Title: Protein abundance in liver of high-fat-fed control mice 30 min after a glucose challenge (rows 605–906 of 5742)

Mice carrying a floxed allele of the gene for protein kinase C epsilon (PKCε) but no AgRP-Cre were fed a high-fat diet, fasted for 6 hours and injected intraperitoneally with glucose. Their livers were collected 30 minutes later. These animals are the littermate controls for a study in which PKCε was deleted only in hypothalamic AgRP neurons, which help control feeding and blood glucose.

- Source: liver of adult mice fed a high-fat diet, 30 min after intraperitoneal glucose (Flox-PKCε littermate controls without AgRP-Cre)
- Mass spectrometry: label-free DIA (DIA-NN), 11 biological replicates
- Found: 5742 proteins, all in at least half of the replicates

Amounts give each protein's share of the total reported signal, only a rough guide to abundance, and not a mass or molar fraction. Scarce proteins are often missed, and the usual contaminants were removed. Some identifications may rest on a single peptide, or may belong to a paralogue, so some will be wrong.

Rank,Gene,Protein name,Amount (ppm)
605,Cct2,T-complex protein 1 subunit beta,260
606,Slc25a10,Mitochondrial dicarboxylate carrier,260
607,Npm1,Nucleophosmin,260
608,St13,Hsc70-interacting protein,260
609,Gamt,Guanidinoacetate N-methyltransferase,250
610,Scd1,Acyl-CoA desaturase 1,250
611,Prkcsh,Glucosidase 2 subunit beta,250
612,Psma5,Proteasome subunit alpha type-5,250
613,Copa,Coatomer subunit alpha,250
614,Stt3a,Dolichyl-diphosphooligosaccharide--protein glycosyltransferase subunit STT3A,250
615,Cyp2a12,Cytochrome P450 2A12,250
616,Gstt3,Glutathione S-transferase theta-3,250
617,Psmb7,Proteasome subunit beta type-7,250
618,Nit1,Deaminated glutathione amidase,250
619,Ethe1,"Persulfide dioxygenase ETHE1, mitochondrial",250
620,Glyctk,Glycerate kinase,250
621,Sec23a,Protein transport protein Sec23A,250
622,Cyp4a14,Cytochrome P450 4A14,250
623,Tpt1,Translationally-controlled tumor protein,250
624,Akr1c13,Aldo-keto reductase family 1 member C13,250
625,Ndufa8,NADH dehydrogenase [ubiquinone] 1 alpha subcomplex subunit 8,250
626,Macroh2a1,Core histone macro-H2A.1,250
627,Srsf3,Serine/arginine-rich splicing factor 3,240
628,Slc37a4,,240
629,Slc25a11,Mitochondrial 2-oxoglutarate/malate carrier protein,240
630,Gpd2,"Glycerol-3-phosphate dehydrogenase, mitochondrial",240
631,Vdac2,Non-selective voltage-gated ion channel VDAC2,240
632,Ebp,"3-beta-hydroxysteroid-Delta(8),Delta(7)-isomerase",240
633,Vwa8,von Willebrand factor A domain-containing protein 8,240
634,Erp44,Endoplasmic reticulum resident protein 44,240
635,Fabp4,"Fatty acid-binding protein, adipocyte",240
636,Serbp1,SERPINE1 mRNA-binding protein 1,240
637,Ndufb8,"NADH dehydrogenase [ubiquinone] 1 beta subcomplex subunit 8, mitochondrial",240
638,Hmgb1,High mobility group protein B1,240
639,Rps15,Small ribosomal subunit protein uS19,240
640,Akr1d1,Aldo-keto reductase family 1 member D1,240
641,Myh9,Myosin-9,240
642,DOM-7,,240
643,Ndufb7,NADH dehydrogenase [ubiquinone] 1 beta subcomplex subunit 7,240
644,C1qbp,"Complement component 1 Q subcomponent-binding protein, mitochondrial",240
645,Pcbp2,Poly(rC)-binding protein 2,240
646,Gc,Vitamin D-binding protein,240
647,Dnpep,Aspartyl aminopeptidase,240
648,Ndufa7,NADH dehydrogenase [ubiquinone] 1 alpha subcomplex subunit 7,230
649,Acy3,N-acyl-aromatic-L-amino acid amidohydrolase (carboxylate-forming),230
650,Thrsp,Thyroid hormone-inducible hepatic protein,230
651,Pa2g4,Proliferation-associated protein 2G4,230
652,Lpcat3,Lysophospholipid acyltransferase 5,230
653,Hyou1,Hypoxia up-regulated protein 1,230
654,Cct6a,T-complex protein 1 subunit zeta,230
655,Kpnb1,Importin subunit beta-1,230
656,Aldh5a1,"Succinate-semialdehyde dehydrogenase, mitochondrial",230
657,Ndufs5,NADH dehydrogenase [ubiquinone] iron-sulfur protein 5,230
658,Galk1,Galactokinase,230
659,Rps27l,Small ribosomal subunit protein eS27-like,230
660,Psmc4,26S proteasome regulatory subunit 6B,230
661,Rps24,Small ribosomal subunit protein eS24,230
662,Hnrnpl,Heterogeneous nuclear ribonucleoprotein L,230
663,Gstm2,Glutathione S-transferase Mu 2,230
664,Bbox1,Gamma-butyrobetaine dioxygenase,230
665,Plpbp,Pyridoxal phosphate homeostasis protein,230
666,Ndufa9,"NADH dehydrogenase [ubiquinone] 1 alpha subcomplex subunit 9, mitochondrial",230
667,Dpp4,Dipeptidyl peptidase 4,230
668,Uba1,Ubiquitin-like modifier-activating enzyme 1,230
669,Aadat,"Kynurenine/alpha-aminoadipate aminotransferase, mitochondrial",220
670,Ndufa6,NADH dehydrogenase [ubiquinone] 1 alpha subcomplex subunit 6,220
671,Ctnna1,Catenin alpha-1,220
672,Ugt1a6b,,220
673,Pkm,Pyruvate kinase PKM,220
674,Psmb4,Proteasome subunit beta type-4,220
675,Dstn,Destrin,220
676,Ndufb4,NADH dehydrogenase [ubiquinone] 1 beta subcomplex subunit 4,220
677,Rpl30,Large ribosomal subunit protein eL30,220
678,Naprt,Nicotinate phosphoribosyltransferase,220
679,Xdh,Xanthine dehydrogenase/oxidase,220
680,C3,Complement C3,220
681,Hdlbp,Vigilin,220
682,Acss2,"Acetyl-coenzyme A synthetase, cytoplasmic",220
683,Ywhab,14-3-3 protein beta/alpha,220
684,Cyp3a13,Cytochrome P450 3A13,220
685,Gckr,Glucokinase regulatory protein,220
686,Pgd,"6-phosphogluconate dehydrogenase, decarboxylating",220
687,Tmem205,Transmembrane protein 205,220
688,Psma4,Proteasome subunit alpha type-4,220
689,Clta,Clathrin light chain A,220
690,Rpl35,Large ribosomal subunit protein uL29,220
691,Sec61a1,Protein transport protein Sec61 subunit alpha isoform 1,220
692,Rab1b,Ras-related protein Rab-1B,220
693,Pura,Transcriptional activator protein Pur-alpha,220
694,Gstm6,Glutathione S-transferase Mu 6,220
695,Ca5a,"Carbonic anhydrase 5A, mitochondrial",220
696,Fgb,Fibrinogen beta chain,220
697,Dynll2,"Dynein light chain 2, cytoplasmic",220
698,Ndufa5,NADH dehydrogenase [ubiquinone] 1 alpha subcomplex subunit 5,220
699,Papss2,Bifunctional 3'-phosphoadenosine 5'-phosphosulfate synthase 2,220
700,Rab10,Ras-related protein Rab-10,210
701,Ptma,Prothymosin alpha,210
702,Bcap31,B-cell receptor-associated protein 31,210
703,Rad23b,UV excision repair protein RAD23 homolog B,210
704,Pter,N-acetyltaurine hydrolase,210
705,Lrpprc,"Leucine-rich PPR motif-containing protein, mitochondrial",210
706,Srrm2,Serine/arginine repetitive matrix protein 2,210
707,Dnaja3,"DnaJ homolog subfamily A member 3, mitochondrial",210
708,Cfl2,Cofilin-2,210
709,Prep,Prolyl endopeptidase,210
710,Hnrnpf,Heterogeneous nuclear ribonucleoprotein F,210
711,Adhfe1,"Hydroxyacid-oxoacid transhydrogenase, mitochondrial",210
712,Ogdh,2-oxoglutarate dehydrogenase complex component E1,210
713,Lgmn,Legumain,210
714,Col1a2,Collagen alpha-2(I) chain,210
715,Txndc5,Thioredoxin domain-containing protein 5,210
716,Cept1,Choline/ethanolaminephosphotransferase 1,210
717,Sec61b,Protein transport protein Sec61 subunit beta,210
718,Coq8a,"Atypical kinase COQ8A, mitochondrial",210
719,Pls3,Plastin-3,210
720,Serpinc1,Antithrombin-III,210
721,Letm1,Mitochondrial proton/calcium exchanger protein,210
722,Col1a1,Collagen alpha-1(I) chain,210
723,Cand1,Cullin-associated NEDD8-dissociated protein 1,200
724,Aspg,60 kDa lysophospholipase,200
725,Gcsh,"Glycine cleavage system H protein, mitochondrial",200
726,Ahnak,,200
727,Rpl18a,Large ribosomal subunit protein eL20,200
728,Tpm1,Tropomyosin alpha-1 chain,200
729,Vdac3,Non-selective voltage-gated ion channel VDAC3,200
730,Fech,"Ferrochelatase, mitochondrial",200
731,Rpl38,Large ribosomal subunit protein eL38,200
732,Fkbp1a,Peptidyl-prolyl cis-trans isomerase FKBP1A,200
733,Ndufb3,NADH dehydrogenase [ubiquinone] 1 beta subcomplex subunit 3,200
734,Slc25a15,Mitochondrial ornithine transporter 1,200
735,Rmdn1,Regulator of microtubule dynamics protein 1,200
736,Anxa2,Annexin A2,200
737,Mpc1,Mitochondrial pyruvate carrier 1,200
738,Tmed5,Transmembrane emp24 domain-containing protein 5,200
739,Psmc3,26S proteasome regulatory subunit 6A,200
740,Arpc4,Actin-related protein 2/3 complex subunit 4,200
741,Aldoart2,,200
742,Echdc1,Ethylmalonyl-CoA decarboxylase,200
743,Txnrd1,"Thioredoxin reductase 1, cytoplasmic",200
744,Acad8,"Isobutyryl-CoA dehydrogenase, mitochondrial",200
745,Capza2,F-actin-capping protein subunit alpha-2,200
746,Fads2,Acyl-CoA 6-desaturase,200
747,Pctp,Phosphatidylcholine transfer protein,200
748,Mccc1,"Methylcrotonoyl-CoA carboxylase subunit alpha, mitochondrial",200
749,Abcb9,ABC-type oligopeptide transporter ABCB9,200
750,Creg1,Protein CREG1,200
751,Fahd1,"Oxaloacetate tautomerase FAHD1, mitochondrial",200
752,Cct7,T-complex protein 1 subunit eta,200
753,Rps29,Small ribosomal subunit protein uS14,200
754,Coq9,"Ubiquinone biosynthesis protein COQ9, mitochondrial",190
755,Cyp3a11,Cytochrome P450 3A11,190
756,Wdr1,WD repeat-containing protein 1,190
757,Itpr2,"Inositol 1,4,5-trisphosphate-gated calcium channel ITPR2",190
758,Rpl32,Large ribosomal subunit protein eL32,190
759,Ndufab1,"Acyl carrier protein, mitochondrial",190
760,Bckdhb,"2-oxoisovalerate dehydrogenase subunit beta, mitochondrial",190
761,Chchd3,MICOS complex subunit Mic19,190
762,Ywhaq,14-3-3 protein theta,190
763,Ndufb5,"NADH dehydrogenase [ubiquinone] 1 beta subcomplex subunit 5, mitochondrial",190
764,Slc10a1,Hepatic sodium/bile acid cotransporter,190
765,Macrod1,ADP-ribose glycohydrolase MACROD1,190
766,Prodh,"Proline dehydrogenase 1, mitochondrial",190
767,Crot,Peroxisomal carnitine O-octanoyltransferase,190
768,Slc2a2,"Solute carrier family 2, facilitated glucose transporter member 2",190
769,Srsf1,Serine/arginine-rich splicing factor 1,190
770,Lmna,Prelamin-A/C,190
771,Rmdn3,Regulator of microtubule dynamics protein 3,190
772,Cyp2a4,Cytochrome P450 2A4,190
773,Srsf2,Serine/arginine-rich splicing factor 2,190
774,Shpk,Sedoheptulokinase,190
775,Cpq,Carboxypeptidase Q,190
776,Hdgf,Hepatoma-derived growth factor,190
777,Mtdh,Protein LYRIC,190
778,Prxl2a,Peroxiredoxin-like 2A,190
779,Ak4,"Adenylate kinase 4, mitochondrial",190
780,Gsr,"Glutathione reductase, mitochondrial",190
781,Txndc17,Thioredoxin domain-containing protein 17,180
782,Gls2,"Glutaminase liver isoform, mitochondrial",180
783,Ehd3,EH domain-containing protein 3,180
784,Col6a3,,180
785,Dhtkd1,2-oxoadipate dehydrogenase complex component E1,180
786,Psmd9,26S proteasome non-ATPase regulatory subunit 9,180
787,Rps27a,Ubiquitin-ribosomal protein eS31 fusion protein,180
788,Arpc5,Actin-related protein 2/3 complex subunit 5,180
789,Fn1,Fibronectin,180
790,Vapb,Vesicle-associated membrane protein-associated protein B,180
791,Tubb3,Tubulin beta-3 chain,180
792,Lasp1,LIM and SH3 domain protein 1,180
793,Ostc,Oligosaccharyltransferase complex subunit OSTC,180
794,Rpl24,Large ribosomal subunit protein eL24,180
795,Psmd7,26S proteasome non-ATPase regulatory subunit 7,180
796,Eif4a1,Eukaryotic initiation factor 4A-I,180
797,Idh3a,"Isocitrate dehydrogenase [NAD] subunit alpha, mitochondrial",180
798,Hsdl2,Hydroxysteroid dehydrogenase-like protein 2,180
799,Cbr4,3-oxoacyl-[acyl-carrier-protein] reductase,180
800,Fabp5,Fatty acid-binding protein 5,180
801,Fads1,Acyl-CoA (8-3)-desaturase,180
802,Clybl,"Citramalyl-CoA lyase, mitochondrial",180
803,Atp5pd,"ATP synthase peripheral stalk subunit d, mitochondrial",180
804,Pdia5,Protein disulfide-isomerase A5,180
805,Cyp2c54,Cytochrome P450 2C54,180
806,Sfxn2,Sideroflexin-2,180
807,Cct4,T-complex protein 1 subunit delta,180
808,Rpl9,Large ribosomal subunit protein uL6,170
809,Snrnp70,U1 small nuclear ribonucleoprotein 70 kDa,170
810,Cyp2c23,Cytochrome P450 2C44,170
811,Gk,Glycerol kinase,170
812,Ctsh,Pro-cathepsin H,170
813,Ptgr2,Prostaglandin reductase 2,170
814,Manf,Mesencephalic astrocyte-derived neurotrophic factor,170
815,Btf3l4,Transcription factor BTF3 homolog 4,170
816,Aacs,Acetoacetyl-CoA synthetase,170
817,Acbd5,Acyl-CoA-binding domain-containing protein 5,170
818,Glrx,Glutaredoxin-1,170
819,Maoa,Amine oxidase [flavin-containing] A,170
820,Cct5,T-complex protein 1 subunit epsilon,170
821,Copb2,Coatomer subunit beta',170
822,Cyp2c70,Cytochrome P450 2C70,170
823,Ndufs6,"NADH dehydrogenase [ubiquinone] iron-sulfur protein 6, mitochondrial",170
824,Ybx1,Y-box-binding protein 1,170
825,Gck,Hexokinase-4,170
826,Mavs,Mitochondrial antiviral-signaling protein,170
827,Cnrip1,CB1 cannabinoid receptor-interacting protein 1,170
828,Psmd13,26S proteasome non-ATPase regulatory subunit 13,170
829,Cttn,Src substrate cortactin,170
830,Tubb2a,Tubulin beta-2A chain,170
831,Slc25a22,Mitochondrial glutamate carrier 1,170
832,Anxa7,Annexin A7,170
833,Ctsz,Cathepsin Z,170
834,Actr2,Actin-related protein 2,170
835,Acsm5,"Acyl-coenzyme A synthetase ACSM5, mitochondrial",170
836,Ppid,Peptidyl-prolyl cis-trans isomerase D,170
837,Sqor,"Sulfide:quinone oxidoreductase, mitochondrial",170
838,Hao1,2-Hydroxyacid oxidase 1,170
839,Arf4,ADP-ribosylation factor 4,160
840,Ppp2r1a,Serine/threonine-protein phosphatase 2A 65 kDa regulatory subunit A alpha isoform,160
841,Tmed10,Transmembrane emp24 domain-containing protein 10,160
842,Atic,Bifunctional purine biosynthesis protein ATIC,160
843,Anxa4,Annexin A4,160
844,Gpt2,Alanine aminotransferase 2,160
845,Sh3bgrl,Adapter Sh3bgrl,160
846,Agpat2,1-acyl-sn-glycerol-3-phosphate acyltransferase beta,160
847,G6pc1,Glucose-6-phosphatase catalytic subunit 1,160
848,Vcl,Vinculin,160
849,Samm50,Sorting and assembly machinery component 50 homolog,160
850,Eif3a,Eukaryotic translation initiation factor 3 subunit A,160
851,Ndufa12,NADH dehydrogenase [ubiquinone] 1 alpha subcomplex subunit 12,160
852,Blmh,Bleomycin hydrolase,160
853,Nucb1,Nucleobindin-1,160
854,Itih4,"Inter alpha-trypsin inhibitor, heavy chain 4",160
855,Sec31a,Protein transport protein Sec31A,160
856,Flnb,Filamin-B,160
857,Ptbp1,Polypyrimidine tract-binding protein 1,160
858,Fam162a,Protein FAM162A,160
859,Atl2,Atlastin-2,160
860,Gldc,"Glycine dehydrogenase (decarboxylating), mitochondrial",160
861,Ndufa3,NADH dehydrogenase [ubiquinone] 1 alpha subcomplex subunit 3,160
862,Glod4,Glyoxalase domain-containing protein 4,160
863,Psmd11,26S proteasome non-ATPase regulatory subunit 11,160
864,Oplah,5-oxoprolinase,160
865,Tbca,Tubulin-specific chaperone A,160
866,Scrn2,Secernin-2,160
867,Adi1,Acireductone dioxygenase,160
868,Eif4b,Eukaryotic translation initiation factor 4B,160
869,Endog,"Endonuclease G, mitochondrial",160
870,Rbp4,Retinol-binding protein 4,160
871,Mup3,Major urinary protein 3,160
872,Tuba1c,Tubulin alpha-1C chain,160
873,H6pd,GDH/6PGL endoplasmic bifunctional protein,160
874,Eif2s1,Eukaryotic translation initiation factor 2 subunit 1,160
875,Acaca,Acetyl-CoA carboxylase 1,160
876,Mccc2,"Methylcrotonoyl-CoA carboxylase beta chain, mitochondrial",160
877,Tmco1,Calcium load-activated calcium channel,160
878,Crip2,Cysteine-rich protein 2,150
879,Nedd8,Ubiquitin-like protein NEDD8,150
880,Eif4g1,Eukaryotic translation initiation factor 4 gamma 1,150
881,Surf4,Surfeit locus protein 4,150
882,Pex14,Peroxisomal membrane protein PEX14,150
883,Apoh,Beta-2-glycoprotein 1,150
884,Pm20d1,N-fatty-acyl-amino acid synthase/hydrolase PM20D1,150
885,Psmb6,Proteasome subunit beta type-6,150
886,Mogs,Mannosyl-oligosaccharide glucosidase,150
887,Dglucy,"D-glutamate cyclase, mitochondrial",150
888,Ighg3,,150
889,Ppif,"Peptidyl-prolyl cis-trans isomerase F, mitochondrial",150
890,Psmc6,26S proteasome regulatory subunit 10B,150
891,Tcp1,T-complex protein 1 subunit alpha,150
892,Scrn3,Secernin-3,150
893,Dcxr,L-xylulose reductase,150
894,Ufc1,Ubiquitin-fold modifier-conjugating enzyme 1,150
895,Ola1,Obg-like ATPase 1,150
896,Anp32b,Acidic leucine-rich nuclear phosphoprotein 32 family member B,150
897,Arcn1,Coatomer subunit delta,150
898,Nampt,Nicotinamide phosphoribosyltransferase,150
899,Ubqln1,Ubiquilin-1,150
900,Cotl1,Coactosin-like protein,150
901,Ighm,Immunoglobulin heavy constant mu,150
902,Psmc2,26S proteasome regulatory subunit 7,150
903,Ppt1,Palmitoyl-protein thioesterase 1,150
904,Vps26a,Vacuolar protein sorting-associated protein 26A,150
905,Atp1b3,Sodium/potassium-transporting ATPase subunit beta-3,150
906,Hykk,Hydroxylysine kinase,150